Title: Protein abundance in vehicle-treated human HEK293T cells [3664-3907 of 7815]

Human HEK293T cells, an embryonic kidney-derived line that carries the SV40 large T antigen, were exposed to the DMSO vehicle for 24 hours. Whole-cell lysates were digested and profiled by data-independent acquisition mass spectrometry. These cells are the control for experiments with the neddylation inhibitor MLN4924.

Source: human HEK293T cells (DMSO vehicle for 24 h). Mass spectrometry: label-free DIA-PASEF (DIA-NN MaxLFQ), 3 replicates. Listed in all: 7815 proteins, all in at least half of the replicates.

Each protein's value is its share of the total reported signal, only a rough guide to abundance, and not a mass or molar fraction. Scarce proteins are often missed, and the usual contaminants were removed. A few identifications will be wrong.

symbol,protein id,description,amount (ppm)
AAK1,Q2M2I8,AP2-associated protein kinase 1,39
TWNK,Q96RR1,Twinkle mtDNA helicase,39
GBE1,Q04446,"1,4-alpha-glucan-branching enzyme",39
PIK3R4,Q99570,Phosphoinositide 3-kinase regulatory subunit 4,39
PHAF1,Q9BSU1,Phagosome assembly factor 1,39
UPF2,Q9HAU5,Regulator of nonsense transcripts 2,39
FBXO9,Q9UK97,F-box only protein 9,39
LIPA,P38571,Lysosomal acid lipase/cholesteryl ester hydrolase,39
ABRACL,Q9P1F3,Costars family protein ABRACL,39
RBM19,Q9Y4C8,Probable RNA-binding protein 19,39
GTPBP6,O43824,Putative GTP-binding protein 6,39
ANXA3,P12429,Annexin A3,39
EML1,O00423,Echinoderm microtubule-associated protein-like 1,39
NUF2,Q9BZD4,Kinetochore protein Nuf2,39
GPR180,Q86V85,Integral membrane protein GPR180,39
INPP5F,Q9Y2H2,Phosphatidylinositide phosphatase SAC2,39
TERF2,Q15554,Telomeric repeat-binding factor 2,39
CYTH1,Q15438,Cytohesin-1,39
ESRRA,P11474,Steroid hormone receptor ERR1,39
ERCC4,Q92889,DNA repair endonuclease XPF,39
MYO1E,Q12965,Unconventional myosin-Ie,39
SLC35F2,Q8IXU6,Solute carrier family 35 member F2,39
SMYD3,Q9H7B4,Histone-lysine N-methyltransferase SMYD3,39
OPA3,Q9H6K4,Optic atrophy 3 protein,39
ATP2C1,P98194,Calcium-transporting ATPase type 2C member 1,39
TCF20,Q9UGU0,Transcription factor 20,39
THOC7,Q6I9Y2,THO complex subunit 7,39
NCEH1,Q6PIU2,Neutral cholesterol ester hydrolase 1,39
DNAJC19,Q96DA6,Mitochondrial import inner membrane translocase subunit TIM14,39
PHF10,Q8WUB8,PHD finger protein 10,39
ARHGAP35,Q9NRY4,Rho GTPase-activating protein 35,39
FYTTD1,Q96QD9,UAP56-interacting factor,39
ATRX,P46100,Transcriptional regulator ATRX,39
CACHD1,Q5VU97,VWFA and cache domain-containing protein 1,39
WTAP,Q15007,Pre-mRNA-splicing regulator WTAP,39
MRPS7,Q9Y2R9,Small ribosomal subunit protein uS7m,38
CTSH,P09668,Pro-cathepsin H,38
FASTKD3,Q14CZ7,"FAST kinase domain-containing protein 3, mitochondrial",38
CTU1,Q7Z7A3,Cytoplasmic tRNA 2-thiolation protein 1,38
COG3,Q96JB2,Conserved oligomeric Golgi complex subunit 3,38
PRPF39,Q86UA1,Pre-mRNA-processing factor 39,38
KIRREL1,Q96J84,Kin of IRRE-like protein 1,38
GUF1,Q8N442,"Translation factor GUF1, mitochondrial",38
NF2,P35240,Merlin,38
PPCS,Q9HAB8,Phosphopantothenate--cysteine ligase,38
RLIG1,Q8N999,RNA ligase 1,38
KDM6A,O15550,Lysine-specific demethylase 6A,38
SDSL,Q96GA7,Serine dehydratase-like,38
ATG16L1,Q676U5,Autophagy-related protein 16-1,38
THAP11,Q96EK4,THAP domain-containing protein 11,38
CNOT3,O75175,CCR4-NOT transcription complex subunit 3,38
ITPRID2,P28290,Protein ITPRID2,38
WDFY1,Q8IWB7,WD repeat and FYVE domain-containing protein 1,38
DCP2,Q8IU60,m7GpppN-mRNA hydrolase,38
NACC1,Q96RE7,Nucleus accumbens-associated protein 1,38
FAM193A,P78312,Protein FAM193A,38
GSK3B,P49841,Glycogen synthase kinase-3 beta,38
RNF113A,O15541,E3 ubiquitin-protein ligase RNF113A,38
RBM7,Q9Y580,RNA-binding protein 7,38
HERC5,Q9UII4,E3 ISG15--protein ligase HERC5,38
PXMP2,Q9NR77,Peroxisomal membrane protein 2,38
MRPL2,Q5T653,Large ribosomal subunit protein uL2m,38
SPC24,Q8NBT2,Kinetochore protein Spc24,38
MARK1,Q9P0L2,Serine/threonine-protein kinase MARK1,38
CTDNEP1,O95476,CTD nuclear envelope phosphatase 1,38
DUS1L,Q6P1R4,tRNA-dihydrouridine(16/17) synthase [NAD(P)(+)]-like,38
HIP1R,O75146,Huntingtin-interacting protein 1-related protein,38
SNAP47,Q5SQN1,Synaptosomal-associated protein 47,38
EIF2B2,P49770,Translation initiation factor eIF2B subunit beta,38
MASTL,Q96GX5,Serine/threonine-protein kinase greatwall,38
BEND3,Q5T5X7,BEN domain-containing protein 3,38
ANKS1A,Q92625,Ankyrin repeat and SAM domain-containing protein 1A,38
CENPF,P49454,Centromere protein F,38
TMT1B,Q6UX53,Thiol S-methyltransferase TMT1B,38
PCM1,Q15154,Pericentriolar material 1 protein,38
GGA2,Q9UJY4,ADP-ribosylation factor-binding protein GGA2,38
CTTNBP2NL,Q9P2B4,CTTNBP2 N-terminal-like protein,38
CAMSAP1,Q5T5Y3,Calmodulin-regulated spectrin-associated protein 1,38
NFXL1,Q6ZNB6,NF-X1-type zinc finger protein NFXL1,38
AKAP11,Q9UKA4,A-kinase anchor protein 11,38
EIF4E2,O60573,Eukaryotic translation initiation factor 4E type 2,38
TMED8,Q6PL24,Protein TMED8,38
TOP3A,Q13472,DNA topoisomerase 3-alpha,38
ARHGEF18,Q6ZSZ5,Rho guanine nucleotide exchange factor 18,38
ARIH2,O95376,E3 ubiquitin-protein ligase ARIH2,38
B4GALT1,P15291,"Beta-1,4-galactosyltransferase 1",38
PCBD1,P61457,Pterin-4-alpha-carbinolamine dehydratase,38
RBM15B,Q8NDT2,Putative RNA-binding protein 15B,37
DIS3L,Q8TF46,DIS3-like exonuclease 1,37
YIF1B,Q5BJH7,Protein YIF1B,37
HOOK1,Q9UJC3,Protein Hook homolog 1,37
TMEM38B,Q9NVV0,Trimeric intracellular cation channel type B,37
WRAP53,Q9BUR4,Telomerase Cajal body protein 1,37
OXR1,Q8N573,Oxidation resistance protein 1,37
BLM,P54132,RecQ-like DNA helicase BLM,37
ACP6,Q9NPH0,Lysophosphatidic acid phosphatase type 6,37
SLC7A11,Q9UPY5,Cystine/glutamate transporter,37
KIN,O60870,DNA/RNA-binding protein KIN17,37
WASHC2C,Q9Y4E1,WASH complex subunit 2C,37
SLMAP,Q14BN4,Sarcolemmal membrane-associated protein,37
POLR2K,P53803,"DNA-directed RNA polymerases I, II, and III subunit RPABC4",37
B4GAT1,O43505,"Beta-1,4-glucuronyltransferase 1",37
RFX1,P22670,MHC class II regulatory factor RFX1,37
SLC44A1,Q8WWI5,Choline transporter-like protein 1,37
XPO4,Q9C0E2,Exportin-4,37
ISOC2,Q96AB3,Isochorismatase domain-containing protein 2,37
GSN,P06396,Gelsolin,37
KTI12,Q96EK9,Protein KTI12 homolog,37
GRK6,P43250,G protein-coupled receptor kinase 6,37
COQ8B,Q96D53,"Atypical kinase COQ8B, mitochondrial",37
EXOC6,Q8TAG9,Exocyst complex component 6,37
ECE1,P42892,Endothelin-converting enzyme 1,37
SLC1A3,P43003,Excitatory amino acid transporter 1,37
WDR55,Q9H6Y2,WD repeat-containing protein 55,37
NT5C,Q8TCD5,"5'(3')-deoxyribonucleotidase, cytosolic type",37
EPHA4,P54764,Ephrin type-A receptor 4,37
MRPL58,Q14197,Large ribosomal subunit protein mL62,37
TARS3,A2RTX5,"Threonine--tRNA ligase 2, cytoplasmic",37
EIF3J,O75822,Eukaryotic translation initiation factor 3 subunit J,37
EXOC7,Q9UPT5,Exocyst complex component 7,37
DPCD,Q9BVM2,Protein DPCD,37
SLC20A1,Q8WUM9,Sodium-dependent phosphate transporter 1,37
RMND5A,Q9H871,E3 ubiquitin-protein transferase RMND5A,37
RDH13,Q8NBN7,Retinol dehydrogenase 13,37
BRD8,Q9H0E9,Bromodomain-containing protein 8,37
EPN2,O95208,Epsin-2,37
UBE2S,Q16763,Ubiquitin-conjugating enzyme E2 S,37
GSTZ1,O43708,Maleylacetoacetate isomerase,37
QSOX2,Q6ZRP7,Sulfhydryl oxidase 2,37
MRPL20,Q9BYC9,Large ribosomal subunit protein bL20m,37
ZNF281,Q9Y2X9,Zinc finger protein 281,36
B3GLCT,Q6Y288,"Beta-1,3-glucosyltransferase",36
PPCDC,Q96CD2,Phosphopantothenoylcysteine decarboxylase,36
RB1CC1,Q8TDY2,RB1-inducible coiled-coil protein 1,36
ASF1A,Q9Y294,Histone chaperone ASF1A,36
EPPK1,P58107,Epiplakin,36
MED14,O60244,Mediator of RNA polymerase II transcription subunit 14,36
FN3KRP,Q9HA64,Ketosamine-3-kinase,36
DBR1,Q9UK59,Lariat debranching enzyme,36
LTN1,O94822,E3 ubiquitin-protein ligase listerin,36
ABT1,Q9ULW3,Activator of basal transcription 1,36
BAZ2A,Q9UIF9,Bromodomain adjacent to zinc finger domain protein 2A,36
DYNLRB1,Q9NP97,Dynein light chain roadblock-type 1,36
ERO1B,Q86YB8,ERO1-like protein beta,36
CDK16,Q00536,Cyclin-dependent kinase 16,36
KHDRBS3,O75525,"KH domain-containing, RNA-binding, signal transduction-associated protein 3",36
MRPL23,Q16540,Large ribosomal subunit protein uL23m,36
ARIH1,Q9Y4X5,E3 ubiquitin-protein ligase ARIH1,36
ANAPC5,Q9UJX4,Anaphase-promoting complex subunit 5,36
KCTD15,Q96SI1,BTB/POZ domain-containing protein KCTD15,36
ADAM10,O14672,Disintegrin and metalloproteinase domain-containing protein 10,36
MTMR1,Q13613,Phosphatidylinositol-3-phosphate phosphatase MTMR1,36
SMCR8,Q8TEV9,Guanine nucleotide exchange protein SMCR8,36
PPP6R2,O75170,Serine/threonine-protein phosphatase 6 regulatory subunit 2,36
YIPF4,Q9BSR8,Protein YIPF4,36
YEATS4,O95619,YEATS domain-containing protein 4,36
UQCR10,Q9UDW1,Cytochrome b-c1 complex subunit 9,36
CENPB,P07199,Major centromere autoantigen B,36
MPV17L2,Q567V2,Mpv17-like protein 2,36
NFKB1,P19838,Nuclear factor NF-kappa-B p105 subunit,36
ERC1,Q8IUD2,ELKS/Rab6-interacting/CAST family member 1,36
PBX2,P40425,Pre-B-cell leukemia transcription factor 2,36
TSEN54,Q7Z6J9,tRNA-splicing endonuclease subunit Sen54,36
AIDA,Q96BJ3,"Axin interactor, dorsalization-associated protein",36
F11R,Q9Y624,Junctional adhesion molecule A,36
GSTA4,O15217,Glutathione S-transferase A4,36
CDK7,P50613,Cyclin-dependent kinase 7,36
GALNT12,Q8IXK2,Polypeptide N-acetylgalactosaminyltransferase 12,36
KDSR,Q06136,3-ketodihydrosphingosine reductase,36
UBXN1,Q04323,UBX domain-containing protein 1,36
DPF2,Q92785,Zinc finger protein ubi-d4,36
TRMT11,Q7Z4G4,tRNA (guanine(10)-N(2))-methyltransferase TRMT11,36
MPDZ,O75970,Multiple PDZ domain protein,36
FKBP7,Q9Y680,Peptidyl-prolyl cis-trans isomerase FKBP7,36
KLC2,Q9H0B6,Kinesin light chain 2,36
CWF19L2,Q2TBE0,CWF19-like protein 2,36
PXN,P49023,Paxillin,36
PIP5K1C,O60331,Phosphatidylinositol 4-phosphate 5-kinase type-1 gamma,36
LSM14B,Q9BX40,Protein LSM14 homolog B,36
SPRYD7,Q5W111,SPRY domain-containing protein 7,36
RBMX2,Q9Y388,"RNA-binding motif protein, X-linked 2",35
EHMT2,Q96KQ7,Histone-lysine N-methyltransferase EHMT2,35
AMFR,Q9UKV5,E3 ubiquitin-protein ligase AMFR,35
PRDM15,P57071,PR domain zinc finger protein 15,35
DNAJC1,Q96KC8,DnaJ homolog subfamily C member 1,35
MED18,Q9BUE0,Mediator of RNA polymerase II transcription subunit 18,35
CALD1,Q05682,Caldesmon,35
METTL14,Q9HCE5,N(6)-adenosine-methyltransferase non-catalytic subunit METTL14,35
DSCC1,Q9BVC3,Sister chromatid cohesion protein DCC1,35
TBC1D22A,Q8WUA7,TBC1 domain family member 22A,35
MTRR,Q9UBK8,Methionine synthase reductase,35
CERS6,Q6ZMG9,Ceramide synthase 6,35
ZNF787,Q6DD87,Zinc finger protein 787,35
CDC42BPA,Q5VT25,Serine/threonine-protein kinase MRCK alpha,35
LAMB1,P07942,Laminin subunit beta-1,35
RXRA,P19793,Retinoic acid receptor RXR-alpha,35
MIOS,Q9NXC5,GATOR2 complex protein MIOS,35
PDE4DIP,Q5VU43,Myomegalin,35
INPP5B,P32019,"Type II inositol 1,4,5-trisphosphate 5-phosphatase",35
MARK2,Q7KZI7,Serine/threonine-protein kinase MARK2,35
VPS28,Q9UK41,Vacuolar protein sorting-associated protein 28 homolog,35
TRAPPC1,Q9Y5R8,Trafficking protein particle complex subunit 1,35
STAT5B,P51692,Signal transducer and activator of transcription 5B,35
METTL9,Q9H1A3,Protein-L-histidine N-pros-methyltransferase,35
LPCAT4,Q643R3,Lysophospholipid acyltransferase LPCAT4,35
SDF4,Q9BRK5,45 kDa calcium-binding protein,35
KDM1B,Q8NB78,Lysine-specific histone demethylase 2,35
PATL1,Q86TB9,Protein PAT1 homolog 1,35
ATG5,Q9H1Y0,Autophagy protein 5,35
LYPLA2,O95372,Acyl-protein thioesterase 2,35
DAB2IP,Q5VWQ8,Disabled homolog 2-interacting protein,35
ADA,P00813,Adenosine deaminase,35
ARMH3,Q5T2E6,Armadillo-like helical domain-containing protein 3,35
PEX11B,O96011,Peroxisomal membrane protein 11B,35
WBP4,O75554,WW domain-binding protein 4,35
RABGEF1,Q9UJ41,Rab5 GDP/GTP exchange factor,35
STAG1,Q8WVM7,Cohesin subunit SA-1,35
CNOT7,Q9UIV1,CCR4-NOT transcription complex subunit 7,35
ERI1,Q8IV48,3'-5' exoribonuclease 1,35
HS1BP3,Q53T59,HCLS1-binding protein 3,35
DACH1,Q9UI36,Dachshund homolog 1,35
GRIPAP1,Q4V328,GRIP1-associated protein 1,35
ACSF2,Q96CM8,"Medium-chain acyl-CoA ligase ACSF2, mitochondrial",35
RNF214,Q8ND24,RING finger protein 214,35
UBE2A,P49459,Ubiquitin-conjugating enzyme E2 A,35
RPUSD4,Q96CM3,"Pseudouridylate synthase RPUSD4, mitochondrial",35
PCNT,O95613,Pericentrin,35
GPR107,Q5VW38,Protein GPR107,35
SEL1L,Q9UBV2,Protein sel-1 homolog 1,35
MIGA1,Q8NAN2,Mitoguardin 1,34
PRKAB1,Q9Y478,5'-AMP-activated protein kinase subunit beta-1,34
ULBP3,Q9BZM4,UL16-binding protein 3,34
BRCA2,P51587,Breast cancer type 2 susceptibility protein,34
VPS11,Q9H270,Vacuolar protein sorting-associated protein 11 homolog,34
RUFY3,Q7L099,Protein RUFY3,34
SLC25A30,Q5SVS4,Kidney mitochondrial carrier protein 1,34
NECTIN2,Q92692,Nectin-2,34
REXO2,Q9Y3B8,"Oligoribonuclease, mitochondrial",34
FYN,P06241,Tyrosine-protein kinase Fyn,34
AKT1,P31749,RAC-alpha serine/threonine-protein kinase,34
NME7,Q9Y5B8,Nucleoside diphosphate kinase homolog 7,34
FAM162A,Q96A26,Protein FAM162A,34
RHOG,P84095,Rho-related GTP-binding protein RhoG,34
MAP2K4,P45985,Dual specificity mitogen-activated protein kinase kinase 4,34